# Drosophila melanogaster RapGAP1 Rap GTPase activating protein 1, isoform H

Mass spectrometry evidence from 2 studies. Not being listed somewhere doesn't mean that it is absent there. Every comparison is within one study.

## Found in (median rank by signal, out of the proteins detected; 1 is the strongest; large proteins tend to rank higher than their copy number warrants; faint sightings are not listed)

- larva	rank 3100 of 5000 (1 study)
- prepupa	rank 3800 of 6900 (1 study)

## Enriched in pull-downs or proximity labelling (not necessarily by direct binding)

- MIM-Emerald pull-down vs yw control pull-down, in anti-GFP pull-downs from salivary glands of third instar Drosophila melanogaster larvae: 4.7-fold (n=4)